## Protein content of human colorectal adenocarcinoma tissue [1-296 of 3262]

Frozen colorectal adenocarcinoma tissue was selected for high tumor content and little necrosis or blood, then lysed whole and analysed by label-free mass spectrometry. These tumors were paired with benign mucosa from the same patients in a search for cancer biomarkers.

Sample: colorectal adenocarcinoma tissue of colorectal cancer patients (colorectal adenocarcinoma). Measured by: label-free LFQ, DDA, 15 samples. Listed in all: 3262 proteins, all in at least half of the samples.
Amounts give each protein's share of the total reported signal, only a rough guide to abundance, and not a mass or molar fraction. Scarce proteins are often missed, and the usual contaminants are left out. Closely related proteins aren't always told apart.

rank,gene,description,amount (%),detected in
1,ALB,Albumin,9.1,15/15
2,HBA1,Hemoglobin subunit alpha,5,15/15
3,HBB,Hemoglobin subunit beta,3.7,15/15
4,ACTG2,"Actin, gamma-enteric smooth muscle",3.3,15/15
5,ACTG1,"Actin, cytoplasmic 2",2.8,15/15
6,FLNA,Filamin-A,1.4,15/15
7,GAPDH,Glyceraldehyde-3-phosphate dehydrogenase,1.3,15/15
8,VIM,Vimentin,1.1,15/15
9,KRT8,"Keratin, type II cytoskeletal 8",1,15/15
10,MYH11,Myosin-11,0.96,15/15
11,MYH9,Myosin-9,0.86,15/15
12,TUBB4B,Tubulin beta-4B chain,0.83,15/15
13,ANXA2/ANXA2P2,Annexin A2,0.78,15/15
14,EEF1A1,Elongation factor 1-alpha 1,0.77,15/15
15,TUBA1B,Tubulin alpha-1B chain,0.7,15/15
16,IGHG1,Immunoglobulin heavy constant gamma 1,0.67,15/15
17,ACTN1,Alpha-actinin-1,0.67,15/15
18,TF,"Transferrin, isoform CRA_c",0.63,15/15
19,ENO1,Alpha-enolase,0.62,15/15
20,PKM,Pyruvate kinase PKM,0.62,15/15
21,H2AC14/H2AC12,Histone H2A type 1-J,0.59,15/15
22,S100A6,Protein S100-A6,0.56,15/15
23,CFL1,Cofilin-1,0.52,15/15
24,TAGLN,Transgelin,0.5,15/15
25,LDHA,L-lactate dehydrogenase A chain,0.5,15/15
26,COL6A3,Collagen alpha-3(VI) chain,0.49,15/15
27,KRT18,"Keratin, type I cytoskeletal 18",0.49,15/15
28,IGHA1,Immunoglobulin heavy constant alpha 1,0.45,15/15
29,TPI1,Triosephosphate isomerase,0.43,15/15
30,H2BC21/H2BC3/H2BC17/…,Histone H2B type 2-E,0.42,15/15
31,ACTN4,Alpha-actinin-4,0.42,15/15
32,EEF2,Elongation factor 2,0.42,15/15
33,AHNAK,Neuroblast differentiation-associated protein AHNAK,0.41,15/15
34,TLN1,Talin-1,0.41,15/15
35,MYL6,Myosin light polypeptide 6,0.4,15/15
36,SERPINA1,Serpin family A member 1,0.38,15/15
37,ATP5F1B,"ATP synthase F(1) complex subunit beta, mitochondrial",0.36,15/15
38,IGK@,IGK@ protein,0.36,15/15
39,B4DE59,"cDNA FLJ60424, highly similar to Junction plakoglobin",0.35,15/15
40,DES,Desmin,0.35,15/15
41,CLTC,Clathrin heavy chain 1,0.35,15/15
42,PDIA3,Protein disulfide-isomerase A3,0.34,15/15
43,HSPD1,"60 kDa heat shock protein, mitochondrial",0.34,15/15
44,PLEC,Plectin,0.33,15/15
45,PFN1,Profilin-1,0.33,15/15
46,TPM1,Tropomyosin 1,0.32,15/15
47,ALDOA,Fructose-bisphosphate aldolase A,0.32,15/15
48,FN1,Fibronectin,0.32,15/15
49,PPIA,Peptidyl-prolyl cis-trans isomerase A,0.31,15/15
50,YWHAZ,14-3-3 protein zeta/delta,0.31,15/15
51,HSP90B1,Endoplasmin,0.3,15/15
52,HSPA8,Heat shock cognate 71 kDa protein,0.3,15/15
53,VCL,Vinculin,0.28,15/15
54,CALR,Calreticulin,0.27,15/15
55,APOA1,Apolipoprotein A-I,0.27,15/15
56,FGG,Fibrinogen gamma chain,0.27,15/15
57,HSP90AB1,Heat shock protein HSP 90-beta,0.27,15/15
58,LMNA,Prelamin-A/C,0.27,15/15
59,C3,Complement C3,0.26,15/15
60,PGK1,Phosphoglycerate kinase 1,0.25,15/15
61,S100A9,Protein S100-A9,0.25,15/15
62,GSN,Gelsolin,0.25,15/15
63,POSTN,Periostin,0.24,15/15
64,MDH2,"Malate dehydrogenase, mitochondrial",0.24,15/15
65,YWHAE,14-3-3 protein epsilon,0.24,15/15
66,TAGLN2,Transgelin-2,0.23,15/15
67,ATP5F1A,"ATP synthase F(1) complex subunit alpha, mitochondrial",0.23,15/15
68,LGALS1,Galectin-1,0.23,15/15
69,GSTP1,Glutathione S-transferase P,0.22,15/15
70,ANXA5,Annexin A5,0.22,15/15
71,TKT,Transketolase,0.22,15/15
72,S100A11,Protein S100-A11,0.22,15/15
73,TGFBI,Transforming growth factor-beta-induced protein ig-h3,0.21,15/15
74,MVP,Major vault protein,0.21,15/15
75,HSPG2,Basement membrane-specific heparan sulfate proteoglycan core protein,0.21,15/15
76,MUC2,"Mucin 2, oligomeric mucus/gel-forming",0.21,14/15
77,SPTAN1,"Spectrin alpha chain, non-erythrocytic 1",0.21,15/15
78,IGL@,IGL@ protein,0.2,15/15
79,FLNB,Filamin-B,0.2,15/15
80,HSPA5,Endoplasmic reticulum chaperone BiP,0.2,15/15
81,FGB,Fibrinogen beta chain,0.2,15/15
82,LCP1,Plastin-2,0.2,15/15
83,CALM3/CALM2/CALM1,Calmodulin-3,0.2,15/15
84,CAP1,Adenylyl cyclase-associated protein 1,0.19,15/15
85,HP,Haptoglobin,0.19,15/15
86,DEFA3/DEFA1,Neutrophil defensin 3,0.19,15/15
87,HNRNPA2B1,Heterogeneous nuclear ribonucleoproteins A2/B1,0.19,15/15
88,P4HB,Protein disulfide-isomerase,0.19,15/15
89,TNC,,0.19,15/15
90,CKB,Creatine kinase B-type,0.19,15/15
91,AGR2,Anterior gradient protein 2 homolog,0.19,15/15
92,TPM2,Tropomyosin beta chain,0.18,15/15
93,PRDX2,Peroxiredoxin-2,0.18,15/15
94,IQGAP1,Ras GTPase-activating-like protein IQGAP1,0.18,15/15
95,UBA1,Ubiquitin-like modifier-activating enzyme 1,0.18,15/15
96,A2M,Alpha-2-macroglobulin,0.18,15/15
97,CLIC1,Chloride intracellular channel protein 1,0.17,15/15
98,HSPA1B/HSPA1A,Heat shock 70 kDa protein 1B,0.17,15/15
99,DYNC1H1,Cytoplasmic dynein 1 heavy chain 1,0.17,15/15
100,HNRNPK,Heterogeneous nuclear ribonucleoprotein K,0.17,15/15
101,LUM,Lumican,0.17,15/15
102,TUBB8/TUBB8B,Tubulin beta-8 chain,0.16,14/15
103,HPX,Hemopexin,0.16,15/15
104,S100A8,Protein S100-A8,0.16,15/15
105,GANAB,Neutral alpha-glucosidase AB,0.16,15/15
106,SPTBN1,"Spectrin beta chain, non-erythrocytic 1",0.16,15/15
107,ANXA1,Annexin A1,0.16,15/15
108,TUBB,Tubulin beta chain,0.15,15/15
109,SERPINH1,Serpin H1,0.15,15/15
110,LDHB,L-lactate dehydrogenase B chain,0.15,15/15
111,NPM1,Nucleophosmin,0.15,15/15
112,ACTR3,Actin-related protein 3,0.15,15/15
113,GDI2,Rab GDP dissociation inhibitor beta,0.15,15/15
114,GPI,Glucose-6-phosphate isomerase,0.15,15/15
115,HSP90AA1,Heat shock protein HSP 90-alpha,0.14,15/15
116,PDIA6,Protein disulfide-isomerase A6,0.14,15/15
117,H3-3A/H3-4,Histone H3.3,0.14,15/15
118,HSPB1,Heat shock protein beta-1,0.14,15/15
119,LTF,Lactotransferrin,0.14,15/15
120,TPM3,Tropomyosin alpha-3 chain,0.14,15/15
121,VCP,Transitional endoplasmic reticulum ATPase,0.14,15/15
122,PRDX1,Peroxiredoxin-1,0.14,15/15
123,PGAM1,Phosphoglycerate mutase 1,0.14,15/15
124,MSN,Moesin,0.14,15/15
125,TMSB4X,Thymosin beta-4,0.13,15/15
126,COL14A1,Collagen alpha-1(XIV) chain,0.13,15/15
127,RPLP1,Large ribosomal subunit protein P1,0.13,15/15
128,MYL9,Myosin regulatory light polypeptide 9,0.13,15/15
129,C4B,Complement C4-B,0.13,15/15
130,XRCC5,X-ray repair cross-complementing protein 5,0.13,15/15
131,CNN1,Calponin-1,0.13,15/15
132,SOD1,Superoxide dismutase [Cu-Zn],0.12,15/15
133,HNRNPA1,Heterogeneous nuclear ribonucleoprotein A1,0.12,15/15
134,PTBP1,Polypyrimidine tract-binding protein 1,0.12,15/15
135,CALD1,Caldesmon,0.12,15/15
136,YWHAB,14-3-3 protein beta/alpha,0.12,15/15
137,FASN,Fatty acid synthase,0.12,15/15
138,CS,"Citrate synthase, mitochondrial",0.12,15/15
139,LGALS4,Galectin-4,0.12,15/15
140,FGA,Fibrinogen alpha chain,0.12,15/15
141,MYH14,Myosin-14,0.11,15/15
142,ANXA6,Annexin A6,0.11,15/15
143,PGD,"6-phosphogluconate dehydrogenase, decarboxylating",0.11,15/15
144,COL6A1,Collagen alpha-1(VI) chain,0.11,15/15
145,CTSD,Cathepsin D,0.11,15/15
146,HBD,Hemoglobin subunit delta,0.11,15/15
147,SOD2,"Superoxide dismutase [Mn], mitochondrial",0.11,15/15
148,PARK7,Parkinson disease protein 7,0.11,15/15
149,DSP,Desmoplakin,0.11,15/15
150,PHB1,Prohibitin 1,0.11,15/15
151,KPNB1,Importin subunit beta-1,0.11,15/15
152,CSE1L,Exportin-2,0.11,15/15
153,VDAC1,Non-selective voltage-gated ion channel VDAC1,0.1,15/15
154,HADHA,"Trifunctional enzyme subunit alpha, mitochondrial",0.1,15/15
155,HSPA9,"Stress-70 protein, mitochondrial",0.1,15/15
156,ARHGDIA,Rho GDP-dissociation inhibitor 1,0.1,15/15
157,PRDX6,Peroxiredoxin-6,0.1,15/15
158,RPSA,Small ribosomal subunit protein uS2,0.1,15/15
159,NME2,Nucleoside diphosphate kinase B,0.099,15/15
160,RNH1,Ribonuclease inhibitor,0.099,15/15
161,CSRP1,Cysteine and glycine-rich protein 1,0.099,15/15
162,TUFM,"Elongation factor Tu, mitochondrial",0.098,15/15
163,PDIA4,Protein disulfide-isomerase A4,0.096,15/15
164,WDR1,WD repeat-containing protein 1,0.096,15/15
165,LPP,Lipoma-preferred partner,0.096,15/15
166,DPYSL3,Dihydropyrimidinase-related protein 3,0.094,15/15
167,CP,Ceruloplasmin,0.093,15/15
168,DKFZp686E23209,Ig-like domain-containing protein,0.093,15/15
169,YWHAG,14-3-3 protein gamma,0.093,15/15
170,PPA1,Inorganic pyrophosphatase,0.093,15/15
171,ALDH2,"Aldehyde dehydrogenase, mitochondrial",0.092,15/15
172,LRPPRC,"Leucine-rich PPR motif-containing protein, mitochondrial",0.092,15/15
173,HNRNPF,Heterogeneous nuclear ribonucleoprotein F,0.092,15/15
174,PSAP,Prosaposin,0.091,15/15
175,LMNB1,Lamin-B1,0.091,15/15
176,ALDH1A1,Aldehyde dehydrogenase 1A1,0.09,15/15
177,CAPNS1,Calpain small subunit 1,0.09,15/15
178,RACK1,Small ribosomal subunit protein RACK1,0.09,15/15
179,PSME1,Proteasome activator complex subunit 1,0.089,15/15
180,CDH17,Cadherin-17,0.089,15/15
181,CANX,Calnexin,0.088,15/15
182,ANXA4,Annexin A4,0.085,15/15
183,EPPK1,Epiplakin,0.085,15/15
184,YWHAQ,14-3-3 protein theta,0.084,15/15
185,PRKDC,DNA-dependent protein kinase catalytic subunit,0.082,15/15
186,NAMPT,Nicotinamide phosphoribosyltransferase,0.081,15/15
187,H4C1,Histone H4,0.081,15/15
188,XRCC6,X-ray repair cross-complementing protein 6,0.081,15/15
189,ORM1,Alpha-1-acid glycoprotein 1,0.08,15/15
190,HNRNPU,Heterogeneous nuclear ribonucleoprotein U,0.08,15/15
191,B2M,Beta-2-microglobulin,0.08,15/15
192,GC,Vitamin D-binding protein,0.079,15/15
193,IDH1,Isocitrate dehydrogenase [NADP] cytoplasmic,0.079,15/15
194,NCL,Nucleolin,0.078,15/15
195,EIF4A1,Eukaryotic initiation factor 4A-I,0.078,15/15
196,EIF5A/EIF5AL1,Eukaryotic translation initiation factor 5A-1,0.077,15/15
197,SLC25A5,ADP/ATP translocase 2,0.077,15/15
198,COL12A1,Collagen alpha-1(XII) chain,0.077,15/15
199,PSME2,Proteasome activator complex subunit 2,0.077,15/15
200,EZR,Ezrin,0.076,15/15
201,RPN2,Dolichyl-diphosphooligosaccharide--protein glycosyltransferase subunit 2,0.076,15/15
202,ATP1A1,Sodium/potassium-transporting ATPase subunit alpha-1,0.075,15/15
203,SND1,Staphylococcal nuclease domain-containing protein 1,0.074,15/15
204,PRDX5,"Peroxiredoxin-5, mitochondrial",0.074,15/15
205,ARF1,ADP-ribosylation factor 1,0.074,15/15
206,SELENBP1,Methanethiol oxidase,0.073,15/15
207,CORO1A,Coronin-1A,0.072,15/15
208,ECHS1,"Enoyl-CoA hydratase, mitochondrial",0.072,15/15
209,TPM4,Tropomyosin alpha-4 chain,0.072,15/15
210,DPYSL2,Dihydropyrimidinase-related protein 2,0.071,15/15
211,IDH2,"Isocitrate dehydrogenase [NADP], mitochondrial",0.071,15/15
212,LGALS3,Galectin-3,0.071,15/15
213,DHX9,ATP-dependent RNA helicase A,0.071,15/15
214,CCT2,T-complex protein 1 subunit beta,0.071,15/15
215,ARPC2,Actin-related protein 2/3 complex subunit 2,0.071,15/15
216,TXNDC5,Thioredoxin domain-containing protein 5,0.071,15/15
217,CCT6A,T-complex protein 1 subunit zeta,0.069,15/15
218,CTNNB1,Catenin beta-1,0.069,15/15
219,ARHGDIB,Rho GDP-dissociation inhibitor 2,0.069,15/15
220,HNRNPL,Heterogeneous nuclear ribonucleoprotein L,0.069,15/15
221,PPP2R1A,Serine/threonine-protein phosphatase 2A 65 kDa regulatory subunit A alpha isoform,0.069,15/15
222,PEBP1,Phosphatidylethanolamine-binding protein 1,0.068,15/15
223,HYOU1,Hypoxia up-regulated protein 1,0.068,15/15
224,RPLP0,Large ribosomal subunit protein uL10,0.067,15/15
225,CA1,Carbonic anhydrase 1,0.067,15/15
226,APOA2,Apolipoprotein A-II,0.066,15/15
227,SET/SETSIP,Protein SET,0.066,15/15
228,CCT5,T-complex protein 1 subunit epsilon,0.066,15/15
229,PPIB,Peptidyl-prolyl cis-trans isomerase B,0.066,15/15
230,FBLN1,Fibulin-1,0.065,15/15
231,EEF1G,Elongation factor 1-gamma,0.064,15/15
232,CAND1,Cullin-associated NEDD8-dissociated protein 1,0.064,15/15
233,RPLP2,Large ribosomal subunit protein P2,0.063,15/15
234,PCBP1,Poly(rC)-binding protein 1,0.063,15/15
235,KRT19,"Keratin, type I cytoskeletal 19",0.063,15/15
236,HSD17B10,3-hydroxyacyl-CoA dehydrogenase type-2,0.062,15/15
237,HNRNPM,Heterogeneous nuclear ribonucleoprotein M,0.062,15/15
238,ATIC,Bifunctional purine biosynthesis protein ATIC,0.062,15/15
239,MDH1,"Malate dehydrogenase, cytoplasmic",0.062,15/15
240,ARHGAP1,Rho GTPase-activating protein 1,0.061,15/15
241,VIL1,Villin-1,0.061,15/15
242,COPA,Coatomer subunit alpha,0.061,15/15
243,GSTO1,Glutathione S-transferase omega-1,0.06,15/15
244,H1-4,Histone H1.4,0.06,15/15
245,HNRNPA3,Heterogeneous nuclear ribonucleoprotein A3,0.06,15/15
246,ESD,S-formylglutathione hydrolase,0.059,15/15
247,BGN,Biglycan,0.059,15/15
248,EPRS1,Bifunctional glutamate/proline--tRNA ligase,0.059,15/15
249,CAPZB,F-actin-capping protein subunit beta,0.059,15/15
250,SCAMP1,Secretory carrier-associated membrane protein 1,0.058,11/15
251,OGN,Mimecan,0.058,14/15
252,CTSB,Cathepsin B,0.058,15/15
253,ACTR2,Actin-related protein 2,0.057,15/15
254,ACO2,"Aconitate hydratase, mitochondrial",0.057,15/15
255,LAP3,Cytosol aminopeptidase,0.057,15/15
256,C1QBP,"Complement component 1 Q subcomponent-binding protein, mitochondrial",0.057,15/15
257,UBE2E1,Ubiquitin-conjugating enzyme E2 E1,0.056,14/15
258,PRDX3,"Thioredoxin-dependent peroxide reductase, mitochondrial",0.056,15/15
259,CNDP2,Cytosolic non-specific dipeptidase,0.055,15/15
260,COX5A,"Cytochrome c oxidase subunit 5A, mitochondrial",0.055,15/15
261,UGDH,UDP-glucose 6-dehydrogenase,0.055,15/15
262,UGGT1,UDP-glucose:glycoprotein glucosyltransferase 1,0.055,15/15
263,SFN,14-3-3 protein sigma,0.055,15/15
264,RPS7,Small ribosomal subunit protein eS7,0.053,15/15
265,CAPG,"Capping actin protein, gelsolin like",0.053,15/15
266,MATR3,Matrin-3,0.053,15/15
267,RPN1,Dolichyl-diphosphooligosaccharide--protein glycosyltransferase subunit 1,0.053,15/15
268,WARS1,"Tryptophan--tRNA ligase, cytoplasmic",0.052,15/15
269,CYCS,Cytochrome c,0.052,15/15
270,CAPN1,Calpain-1 catalytic subunit,0.052,15/15
271,RAN,GTP-binding nuclear protein Ran,0.052,15/15
272,HMGB1/HMGB1P1,High mobility group protein B1,0.052,15/15
273,TXN,Thioredoxin,0.052,15/15
274,DDX39B,Spliceosome RNA helicase DDX39B,0.051,15/15
275,GFPT1,Glutamine--fructose-6-phosphate aminotransferase [isomerizing] 1,0.051,15/15
276,PDLIM1,PDZ and LIM domain protein 1,0.051,15/15
277,MYO1C,Unconventional myosin-Ic,0.05,15/15
278,FABP1,"Fatty acid-binding protein, liver",0.05,15/15
279,VDAC2,Non-selective voltage-gated ion channel VDAC2,0.05,15/15
280,ACAA2,"3-ketoacyl-CoA thiolase, mitochondrial",0.05,15/15
281,ADH5,Alcohol dehydrogenase class-3,0.049,15/15
282,CKMT1A,"Creatine kinase U-type, mitochondrial",0.049,15/15
283,CCT4,T-complex protein 1 subunit delta,0.049,15/15
284,TCP1,T-complex protein 1 subunit alpha,0.049,15/15
285,CFH,Complement factor H,0.048,15/15
286,CTNNA1,Catenin alpha-1,0.048,15/15
287,FLNC,Filamin-C,0.048,15/15
288,DCN,Decorin,0.048,15/15
289,COPG1,Coatomer subunit gamma-1,0.048,15/15
290,MPO,Myeloperoxidase,0.048,15/15
291,AHCY,Adenosylhomocysteinase,0.047,15/15
292,ORM2,Alpha-1-acid glycoprotein 2,0.047,15/15
293,GSR,"Glutathione reductase, mitochondrial",0.047,15/15
294,EEF1D,Elongation factor 1-delta,0.047,15/15
295,AHSG,Alpha-2-HS-glycoprotein,0.046,15/15
296,PSMA7,Proteasome subunit alpha type-7,0.046,15/15

Blood and plasma proteins (albumin, hemoglobin, transferrin, immunoglobulins) are among the most abundant, alongside stromal and smooth muscle components such as filamin-A, vimentin, collagen VI and fibronectin. Glycolytic enzymes (GAPDH, enolase 1, pyruvate kinase M, lactate dehydrogenase A, triosephosphate isomerase) are prominent, as are the epithelial keratins 8 and 18, though blood proteins and smooth muscle actin outrank even these, so the material is far from pure tumor epithelium.